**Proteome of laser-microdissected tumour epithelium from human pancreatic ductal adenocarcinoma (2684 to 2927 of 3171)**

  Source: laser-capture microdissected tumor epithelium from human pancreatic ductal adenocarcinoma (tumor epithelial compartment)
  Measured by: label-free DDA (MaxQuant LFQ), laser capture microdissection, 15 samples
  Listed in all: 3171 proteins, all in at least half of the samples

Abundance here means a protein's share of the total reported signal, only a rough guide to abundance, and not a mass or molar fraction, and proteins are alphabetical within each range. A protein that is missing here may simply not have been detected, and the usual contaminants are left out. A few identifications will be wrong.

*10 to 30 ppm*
ABCB7 (Iron-sulfur clusters transporter ABCB7, mitochondrial) [O75027]; ABR (Active breakpoint cluster region-related protein) [Q12979]; ACAP2 (Arf-GAP with coiled-coil, ANK repeat and PH domain-containing protein 2) [Q15057]; ACOX3 (Peroxisomal acyl-coenzyme A oxidase 3) [O15254]; ACSS2 (Acetyl-coenzyme A synthetase, cytoplasmic) [Q9NR19]; AGO1/AGO4 (Protein argonaute-1) [Q9UL18]; ALDH1A3 (Retinaldehyde dehydrogenase 3) [P47895]; ALDH1L2 (Mitochondrial 10-formyltetrahydrofolate dehydrogenase) [Q3SY69]; ALDH3A1 (Aldehyde dehydrogenase, dimeric NADP-preferring) [P30838]; AMPD2 (AMP deaminase 2) [Q01433]; ANO1 (Anoctamin-1) [Q5XXA6].
ANXA9 (Annexin A9) [O76027]; AP3S1 (AP-3 complex subunit sigma-1) [Q92572]; ARHGEF12 (Rho guanine nucleotide exchange factor 12) [Q9NZN5]; ARMCX3 (Armadillo repeat-containing X-linked protein 3) [Q9UH62]; ATG3 (Ubiquitin-like-conjugating enzyme ATG3) [Q9NT62]; ATP8B1 (Phospholipid-transporting ATPase IC) [O43520]; AUP1 (Lipid droplet-regulating VLDL assembly factor AUP1) [Q9Y679]; BAG3 (BAG family molecular chaperone regulator 3) [O95817]; BID (BH3-interacting domain death agonist) [P55957]; C1GALT1 (Glycoprotein-N-acetylgalactosamine 3-beta-galactosyltransferase 1) [Q9NS00]; C2 (Complement C2) [P06681].
CALB2/CALB1 (Calretinin) [P22676]; CASP8 (Caspase-8) [Q14790]; CD276 (CD276 antigen) [Q5ZPR3]; CDC73 (Parafibromin) [Q6P1J9]; CDK11B/CDK11A (Cyclin-dependent kinase 11B) [P21127]; CDK17 (Cyclin-dependent kinase 17) [Q00537]; CDKN2AIP (CDKN2A-interacting protein) [Q9NXV6]; CES2 (Cocaine esterase) [O00748]; CHCHD6 (MICOS complex subunit MIC25) [Q9BRQ6]; CHID1 (Chitinase domain-containing protein 1) [Q9BWS9]; CHLSN (Protein cholesin) [Q9BRJ6].
CHMP6 (Charged multivesicular body protein 6) [Q96FZ7]; CLDN1 (Claudin-1) [O95832]; CLIC6 (Chloride intracellular channel protein 6) [Q96NY7]; CLUH (Clustered mitochondria protein homolog) [O75153]; CMPK2 (UMP-CMP kinase 2, mitochondrial) [Q5EBM0]; COG7 (Conserved oligomeric Golgi complex subunit 7) [P83436]; COMMD3 (COMM domain-containing protein 3) [Q9UBI1]; COMMD7 (COMM domain-containing protein 7) [Q86VX2]; COPS7A (COP9 signalosome complex subunit 7a) [Q9UBW8]; CUL1 (Cullin-1) [Q13616]; CXADR (Coxsackievirus and adenovirus receptor) [P78310].
CYBB/NOX1 (NADPH oxidase 2) [P04839]; DBT (Lipoamide acyltransferase component of branched-chain alpha-keto acid dehydrogenase complex, mitochondrial) [P11182]; DCTD (Deoxycytidylate deaminase) [P32321]; DDI2 (Protein DDI1 homolog 2) [Q5TDH0]; DDX47 (Probable ATP-dependent RNA helicase DDX47) [Q9H0S4]; DGAT1 (Diacylglycerol O-acyltransferase 1) [O75907]; DHCR24 (Delta(24)-sterol reductase) [Q15392]; DHODH (Dihydroorotate dehydrogenase (quinone), mitochondrial) [Q02127]; DIPK2A (Divergent protein kinase domain 2A) [Q8NDZ4]; EDF1 (Endothelial differentiation-related factor 1) [O60869]; EIF2B3 (Translation initiation factor eIF2B subunit gamma) [Q9NR50].
ERBIN (Erbin) [Q96RT1]; EXOC1 (Exocyst complex component 1) [Q9NV70]; F9 (Coagulation factor IX) [P00740]; FIBP (Acidic fibroblast growth factor intracellular-binding protein) [O43427]; FKBP10 (Peptidyl-prolyl cis-trans isomerase FKBP10) [Q96AY3]; FMOD (Fibromodulin) [Q06828]; FN3KRP (Ketosamine-3-kinase) [Q9HA64]; FYCO1 (FYVE and coiled-coil domain-containing protein 1) [Q9BQS8]; GGPS1 (Geranylgeranyl pyrophosphate synthase) [O95749]; GIPC2 (PDZ domain-containing protein GIPC2) [Q8TF65]; GLIPR2 (Golgi-associated plant pathogenesis-related protein 1) [Q9H4G4].
GNAI1 (Guanine nucleotide-binding protein G(i) subunit alpha-1) [P63096]; GOLM2 (Protein GOLM2) [Q6P4E1]; GOLT1B (Vesicle transport protein GOT1B) [Q9Y3E0]; GOPC (Golgi-associated PDZ and coiled-coil motif-containing protein) [Q9HD26]; GRK2/GRK3 (Beta-adrenergic receptor kinase 1) [P25098]; GTPBP1 (GTP-binding protein 1) [O00178]; GYS1 (Glycogen [starch] synthase, muscle) [P13807]; HAX1 (HCLS1-associated protein X-1) [O00165]; HCLS1 (Hematopoietic lineage cell-specific protein) [P14317]; HEATR1 (HEAT repeat-containing protein 1) [Q9H583]; HGD (Homogentisate 1,2-dioxygenase) [Q93099].
HK3 (Hexokinase-3) [P52790]; HOOK2 (Protein Hook homolog 2) [Q96ED9]; HTRA3 (Serine protease HTRA3) [P83110]; IAH1 (Isoamyl acetate-hydrolyzing esterase 1 homolog) [Q2TAA2]; IPO4 (Importin-4) [Q8TEX9]; ISLR (Immunoglobulin superfamily containing leucine-rich repeat protein) [O14498]; ISOC2 (Isochorismatase domain-containing protein 2) [Q96AB3]; ITIH3 (Inter-alpha-trypsin inhibitor heavy chain H3) [Q06033]; JAK1/JAK2 (Tyrosine-protein kinase JAK1) [P23458]; KIF2A (Kinesin-like protein KIF2A) [O00139]; LANCL2 (LanC-like protein 2) [Q9NS86].
LGALS7 (Galectin-7) [P47929]; LMAN2L (VIP36-like protein) [Q9H0V9]; LSM14A (Protein LSM14 homolog A) [Q8ND56]; LTBP2 (Latent-transforming growth factor beta-binding protein 2) [Q14767]; MAPK13/MAPK12 (Mitogen-activated protein kinase 13) [O15264]; MAVS (Mitochondrial antiviral-signaling protein) [Q7Z434]; MFAP1 (Microfibrillar-associated protein 1) [P55081]; MIPEP (Mitochondrial intermediate peptidase) [Q99797]; MLKL (Mixed lineage kinase domain-like protein) [Q8NB16]; MLYCD (Malonyl-CoA decarboxylase, mitochondrial) [O95822]; MMP2 (72 kDa type IV collagenase) [P08253].
MOB4 (MOB-like protein phocein) [Q9Y3A3]; MRPL24 (Large ribosomal subunit protein uL24m) [Q96A35]; MRPL38 (Large ribosomal subunit protein mL38) [Q96DV4]; MRPS31 (Small ribosomal subunit protein mS31) [Q92665]; MTHFD1L (Monofunctional C1-tetrahydrofolate synthase, mitochondrial) [Q6UB35]; NBAS (NBAS subunit of NRZ tethering complex) [A2RRP1]; NBN (Nibrin) [O60934]; NDUFB7 (NADH dehydrogenase [ubiquinone] 1 beta subcomplex subunit 7) [P17568]; NHSL3 (NHS-like protein 3) [Q9P206]; NMD3 (60S ribosomal export protein NMD3) [Q96D46]; NPC1 (NPC intracellular cholesterol transporter 1) [O15118].
NRBP1 (Nuclear receptor-binding protein) [Q9UHY1]; NTMT1 (N-terminal Xaa-Pro-Lys N-methyltransferase 1) [Q9BV86]; NUDCD1 (NudC domain-containing protein 1) [Q96RS6]; OCLN (Occludin) [Q16625]; OGFR (Opioid growth factor receptor) [Q9NZT2]; OGT (UDP-N-acetylglucosamine--peptide N-acetylglucosaminyltransferase 110 kDa subunit) [O15294]; OS9 (Protein OS-9) [Q13438]; OXR1 (Oxidation resistance protein 1) [Q8N573]; PAK4 (Serine/threonine-protein kinase PAK 4) [O96013]; PDE12 (2',5'-phosphodiesterase 12) [Q6L8Q7]; PDGFRB (Platelet-derived growth factor receptor beta) [P09619].
PDIA2 (Protein disulfide-isomerase A2) [Q13087]; PDPR (Pyruvate dehydrogenase phosphatase regulatory subunit, mitochondrial) [Q8NCN5]; PELP1 (Proline-, glutamic acid- and leucine-rich protein 1) [Q8IZL8]; PFAS (Phosphoribosylformylglycinamidine synthase) [O15067]; PHLDB1 (Pleckstrin homology-like domain family B member 1) [Q86UU1]; POFUT1 (GDP-fucose protein O-fucosyltransferase 1) [Q9H488]; PPFIBP1 (Liprin-beta-1) [Q86W92]; PPIF (Peptidyl-prolyl cis-trans isomerase F, mitochondrial) [P30405]; PPP1R21 (Protein phosphatase 1 regulatory subunit 21) [Q6ZMI0]; PPP2R5E (Serine/threonine-protein phosphatase 2A 56 kDa regulatory subunit epsilon isoform) [Q16537]; PRKCI (Protein kinase C iota type) [P41743].
PSEN1 (Presenilin-1) [P49768]; PTER (N-acetyltaurine hydrolase) [Q96BW5]; PTK2 (Focal adhesion kinase 1) [Q05397]; PTP4A2 (Protein tyrosine phosphatase type IVA 2) [Q12974]; PTPRK (Receptor-type tyrosine-protein phosphatase kappa) [Q15262]; PTRHD1 (Putative peptidyl-tRNA hydrolase PTRHD1) [Q6GMV3]; PTTG1IP (Pituitary tumor-transforming gene 1 protein-interacting protein) [P53801]; PXDN (Peroxidasin homolog) [Q92626]; QNG1 (Queuosine 5'-phosphate N-glycosylase/hydrolase) [Q5T6V5]; RAB13 (Ras-related protein Rab-13) [P51153]; RAB23 (Ras-related protein Rab-23) [Q9ULC3].
RAB5A (Ras-related protein Rab-5A) [P20339]; RASAL1 (RasGAP-activating-like protein 1) [O95294]; RBPMS (RNA-binding protein with multiple splicing) [Q93062]; REXO2 (Oligoribonuclease, mitochondrial) [Q9Y3B8]; RHEB (GTP-binding protein Rheb) [Q15382]; RIC8A/RIC8B (Chaperone Ric-8A) [Q9NPQ8]; RING1 (E3 ubiquitin-protein ligase RING1) [Q06587]; RPL37A (Large ribosomal subunit protein eL43) [P61513]; RPL7L1 (Ribosomal protein uL30-like) [Q6DKI1]; RPRD1A (Regulation of nuclear pre-mRNA domain-containing protein 1A) [Q96P16]; RPRD2 (Regulation of nuclear pre-mRNA domain-containing protein 2) [Q5VT52].
SCYL2 (SCY1-like protein 2) [Q6P3W7]; SDCBP2 (Syntenin-2) [Q9H190]; SEPHS1 (Selenide, water dikinase 1) [P49903]; SGSM3 (Small G protein signaling modulator 3) [Q96HU1]; SH3BP1 (SH3 domain-binding protein 1) [Q9Y3L3]; SIRT2 (NAD-dependent protein deacetylase sirtuin-2) [Q8IXJ6]; SLC30A7 (Zinc transporter 7) [Q8NEW0]; SLC35C1 (GDP-fucose transporter 1) [Q96A29]; SLC35E1 (Solute carrier family 35 member E1) [Q96K37]; SLC4A1 (Band 3 anion transport protein) [P02730]; SLC9A1 (Sodium/hydrogen exchanger 1) [P19634].
SNTB1 (Beta-1-syntrophin) [Q13884]; SRP19 (Signal recognition particle 19 kDa protein) [P09132]; TACC1 (Transforming acidic coiled-coil-containing protein 1) [O75410]; TACO1 (Translational activator of cytochrome c oxidase 1) [Q9BSH4]; TARS2 (Threonine--tRNA ligase, mitochondrial) [Q9BW92]; TBC1D23 (TBC1 domain family member 23) [Q9NUY8]; TEP1 (Telomerase protein component 1) [Q99973]; THOC6 (THO complex subunit 6) [Q86W42]; TIMM23/TIMM23B (Mitochondrial import inner membrane translocase subunit Tim23) [O14925]; TIMMDC1 (Complex I assembly factor TIMMDC1, mitochondrial) [Q9NPL8]; TIPRL (TIP41-like protein) [O75663].
TLN2 (Talin-2) [Q9Y4G6]; TLR3 (Toll-like receptor 3) [O15455]; TMEM106B (Transmembrane protein 106B) [Q9NUM4]; TMPRSS4 (Transmembrane protease serine 4) [Q9NRS4]; TMT1B (Thiol S-methyltransferase TMT1B) [Q6UX53]; TRIOBP (TRIO and F-actin-binding protein) [Q9H2D6]; TRNT1 (CCA tRNA nucleotidyltransferase 1, mitochondrial) [Q96Q11]; TSPAN8 (Tetraspanin-8) [P19075]; UBA7 (Ubiquitin-like modifier-activating enzyme 7) [P41226]; UBE2Z (Ubiquitin-conjugating enzyme E2 Z) [Q9H832]; USP47 (Ubiquitin carboxyl-terminal hydrolase 47) [Q96K76].
VIPAS39 (Spermatogenesis-defective protein 39 homolog) [Q9H9C1]; VPS18 (Vacuolar protein sorting-associated protein 18 homolog) [Q9P253]; VPS45 (Vacuolar protein sorting-associated protein 45) [Q9NRW7]; VPS52 (Vacuolar protein sorting-associated protein 52 homolog) [Q8N1B4]; YIPF6 (Protein YIPF6) [Q96EC8].

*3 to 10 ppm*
AGPAT2 (1-acyl-sn-glycerol-3-phosphate acyltransferase beta) [O15120]; AKT1 (RAC-alpha serine/threonine-protein kinase) [P31749]; APOL1 (Apolipoprotein L1) [O14791]; ARMT1 (Damage-control phosphatase ARMT1) [Q9H993]; BAG5 (BAG family molecular chaperone regulator 5) [Q9UL15]; BAZ1B (Tyrosine-protein kinase BAZ1B) [Q9UIG0]; CD109 (CD109 antigen) [Q6YHK3]; CENPV (Centromere protein V) [Q7Z7K6]; CPVL (Probable serine carboxypeptidase CPVL) [Q9H3G5]; DBR1 (Lariat debranching enzyme) [Q9UK59]; DDX54 (ATP-dependent RNA helicase DDX54) [Q8TDD1]; DOCK5 (Dedicator of cytokinesis protein 5) [Q9H7D0]; EDC4 (Enhancer of mRNA-decapping protein 4) [Q6P2E9]; EXOSC1 (Exosome complex component CSL4) [Q9Y3B2]; FCSK (L-fucose kinase) [Q8N0W3]; FECH (Ferrochelatase, mitochondrial) [P22830]; FIP1L1 (Pre-mRNA 3'-end-processing factor FIP1) [Q6UN15]; KGD4 (Alpha-ketoglutarate dehydrogenase component 4) [P82909]; KIF3B/KIF3C/KIFC3 (Kinesin-like protein KIF3B) [O15066]; KYNU (Kynureninase) [Q16719]; LEO1 (RNA polymerase-associated protein LEO1) [Q8WVC0].
MAGED2/TRO/MAGED1 (Melanoma-associated antigen D2) [Q9UNF1]; MAPRE2 (Microtubule-associated protein RP/EB family member 2) [Q15555]; MGAT1 (Alpha-1,3-mannosyl-glycoprotein 2-beta-N-acetylglucosaminyltransferase) [P26572]; MRI1 (Methylthioribose-1-phosphate isomerase) [Q9BV20]; MRPL48 (Large ribosomal subunit protein mL48) [Q96GC5]; MSH6 (DNA mismatch repair protein Msh6) [P52701]; NCF1/NCF1B/NCF1C (Neutrophil cytosol factor 1) [P14598]; NEXN (Nexilin) [Q0ZGT2]; PARN (Poly(A)-specific ribonuclease PARN) [O95453]; PARP12 (Protein mono-ADP-ribosyltransferase PARP12) [Q9H0J9]; PPP1R1B (Protein phosphatase 1 regulatory subunit 1B) [Q9UD71]; PPP2R5D (Serine/threonine-protein phosphatase 2A 56 kDa regulatory subunit delta isoform) [Q14738]; PUS1 (Pseudouridylate synthase 1 homolog) [Q9Y606]; RAB9A/RAB9B (Ras-related protein Rab-9A) [P51151]; RALGAPB (Ral GTPase-activating protein subunit beta) [Q86X10]; RFC4 (Replication factor C subunit 4) [P35249]; RRP9 (U3 small nucleolar RNA-interacting protein 2) [O43818]; SEC14L2/SEC14L3 (SEC14-like protein 2) [O76054]; SELENOT (Thioredoxin reductase-like selenoprotein T) [P62341]; SERPINF2 (Alpha-2-antiplasmin) [P08697]; SLC39A11 (Zinc transporter ZIP11) [Q8N1S5].
ST3GAL1 (CMP-N-acetylneuraminate-beta-galactosamide-alpha-2,3-sialyltransferase 1) [Q11201]; ST6GALNAC1 (Alpha-N-acetylgalactosaminide alpha-2,6-sialyltransferase 1) [Q9NSC7]; STS (Steryl-sulfatase) [P08842]; SUSD2 (Sushi domain-containing protein 2) [Q9UGT4]; TMX3 (Protein disulfide-isomerase TMX3) [Q96JJ7]; TSTD1 (Thiosulfate:glutathione sulfurtransferase) [Q8NFU3]; UROD (Uroporphyrinogen decarboxylase) [P06132]; VPS51 (Vacuolar protein sorting-associated protein 51 homolog) [Q9UID3]; WDR12 (Ribosome biogenesis protein WDR12) [Q9GZL7]; WTAP (Pre-mRNA-splicing regulator WTAP) [Q15007].